# Mus musculus Pomgnt2 (Protein O-linked-mannose beta-1,4-N-acetylglucosaminyltransferase 2)

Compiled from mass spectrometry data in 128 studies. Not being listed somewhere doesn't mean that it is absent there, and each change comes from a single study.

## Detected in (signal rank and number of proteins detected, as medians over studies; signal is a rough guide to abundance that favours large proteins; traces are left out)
cerebral microvessels [rank 860 of 2300 (1 study)]
hypothalamus [rank 1500 of 6300 (5 studies, 1100 to 2300)]
nucleus pulposus [rank 1300 of 4300 (1 study)]
hippocampal CA pyramidal cell layer [rank 1400 of 3800 (1 study)]
pancreatic islets [rank 1800 of 5900 (5 studies, 1500 to 3200)]
dorsal root ganglion [rank 2200 of 7900 (3 studies, 1700 to 3100)]
hippocampal neurons [rank 2200 of 7300 (2 studies)]
pancreas [rank 2300 of 7400 (2 studies, 2100 to 2500)]
thalamus [rank 2600 of 8800 (1 study)]
forebrain excitatory neurons [rank 1900 of 4700 (1 study)]
tibialis anterior muscle [rank 1500 of 2800 (1 study)]
mini-oocytes [rank 2300 of 6000 (1 study)]
Neuro-2a cells [rank 2600 of 7200 (2 studies, 2400 to 2800)]
cortical neurons [rank 2500 of 6500 (4 studies, 2100 to 4200)]
midbrain [rank 2200 of 5100 (1 study)]
dentate gyrus granule cell layer [rank 2000 of 3700 (1 study)]
primary neurons [rank 3200 of 9200 (1 study)]
blood progenitor cells [rank 3100 of 8300 (1 study)]
mixed forebrain culture [rank 2100 of 3300 (1 study)]
gonadal white adipocytes [rank 3200 of 7600 (1 study)]
brain endothelial cells [rank 3000 of 6400 (2 studies, 2200 to 3800)]
cortical cultures (Mus musculus with Human alphaherpesvirus 1) [rank 2400 of 4100 (1 study)]
nucleus accumbens [rank 2800 of 5400 (1 study)]
hippocampus [rank 2900 of 5800 (17 studies, middle half 2700 to 3400)]
inhibitory forebrain neurons [rank 2400 of 3800 (1 study)]
retina [rank 3300 of 7300 (3 studies, 3300 to 5100)]
testis [rank 3600 of 8400 (3 studies, 3100 to 7000)]
cardiomyocytes [rank 2900 of 5500 (1 study)]
thoracic aorta [rank 3600 of 7900 (1 study)]
skeletal muscle [rank 2500 of 3800 (3 studies, 1600 to 2600)]
striatum [rank 3100 of 6100 (6 studies, 2500 to 4100)]
GT1-7 cells [rank 2700 of 4200 (1 study)]
cerebellum [rank 3400 of 6600 (5 studies, 2800 to 3800)]
podocytes [rank 3600 of 7400 (1 study)]
brain [rank 3300 of 6000 (21 studies, middle half 2500 to 3600)]
cultured hippocampal neurons [rank 2900 of 4400 (1 study)]
cerebral cortex [rank 3700 of 7000 (5 studies, 3200 to 4800)]
gastrocnemius muscle [rank 3100 of 4700 (2 studies, 2600 to 3500)]
ovary [rank 4100 of 7900 (1 study)]
sciatic nerve [rank 4100 of 7000 (3 studies, 3800 to 4300)]
lung fibroblasts [rank 4300 of 7100 (1 study)]
proximal colon [rank 3900 of 5900 (1 study)]
forebrain [rank 4500 of 7600 (1 study)]
jejunum [rank 4500 of 7600 (2 studies, 2500 to 6600)]
subcutaneous adipose tissue [rank 4900 of 8700 (1 study)]
small intestine [rank 4400 of 6900 (1 study)]
large intestine [rank 4600 of 7300 (1 study)]
NSC-34 cells [rank 4400 of 6300 (1 study)]
C2C12 cells [rank 4700 of 7200 (1 study)]
gonadal adipose tissue [rank 4400 of 6400 (1 study)]
visceral adipose tissue [rank 5200 of 8700 (1 study)]
lung [rank 5500 of 9400 (2 studies, 5100 to 5900)]
MIN6 cells [rank 5200 of 8300 (1 study)]
stomach [rank 5300 of 8000 (2 studies, 4900 to 5700)]
posterior presomitic mesoderm [rank 5200 of 7800 (1 study)]
embryonic fibroblasts [rank 5600 of 8500 (2 studies, 5600 to 5700)]
glomeruli [rank 6100 of 9700 (1 study)]
kidney [rank 6000 of 9000 (2 studies, 4800 to 7200)]

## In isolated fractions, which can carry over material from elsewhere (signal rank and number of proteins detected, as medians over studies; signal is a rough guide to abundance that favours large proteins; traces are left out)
lung, extracellular vesicles [rank 190 of 2600 (1 study)]
brain, extracellular vesicles [rank 820 of 2900 (2 studies, 610 to 1000)]
brain, membranes [rank 1000 of 4300 (2 studies, 960 to 1100)]
bone marrow, membranes [rank 2200 of 8900 (1 study)]

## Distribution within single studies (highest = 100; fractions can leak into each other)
brain 100, large intestine 41, gonadal adipose tissue 37, subcutaneous white adipose tissue 31, down to spleen 19
dorsal root ganglion 100, dorsal spinal cord 62, sciatic nerve 24
fractions of 4T1 cells: 2800 g pellet 100, motile vesicles 96, blebbisomes 57, large extracellular vesicles 30, down to small extracellular vesicles 28

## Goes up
CYLD-deficient vs wild-type, day 3 of reprogramming — mouse embryonic fibroblasts and early iPSC colonies during reprogramming with Yamanaka factors — 2.2× (n=3)
CYLD-deficient vs wild-type, day 4 of reprogramming — mouse embryonic fibroblasts and early iPSC colonies during reprogramming with Yamanaka factors — 1.9× (n=3)
day 3 vs day 0 of reprogramming, CYLD-deficient — mouse embryonic fibroblasts and early iPSC colonies during reprogramming with Yamanaka factors — 2.9× (n=3)
50 nM rapamycin (40 h) vs DMSO in Elp3 knockout cells — mouse EPP2 pancreatic cancer cells with doxycycline-induced Cas9 — 1.5× (n=5)
6-AN/Cys@ZIF-8 (24 h) vs untreated — mouse Hepa1-6 hepatoma cells — 1.7× (n=4)

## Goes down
Slc6a6 (TauT) knockout vs wild type — Lin-negative leukemia stem cells sorted from spleens of leukemic mice — 2× (n=5)
postnatal day 10 vs day 5 — oocytes isolated from mouse ovaries — 1.8× (n=6)
imiquimod with vehicle gel vs vehicle gel only — back skin of adult mice — 1.8× (n=6)

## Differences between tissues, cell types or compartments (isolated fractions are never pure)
MoVes vs small EVs — extracellular vesicles from mouse 4T1 breast cancer cells — 3.6× higher (n=3)
MoVes vs large EVs — extracellular vesicles from mouse 4T1 breast cancer cells — 2.5× higher (n=3)
brain capillary fraction vs whole brain lysate — Mus musculus — 1.6× lower (n=4)
dentate gyrus granule cells vs CA pyramidal cells — Mus musculus — 1.8× lower (n=2)
dorsal spinal cord vs dorsal root ganglia — Mus musculus — 1.6× lower (n=6)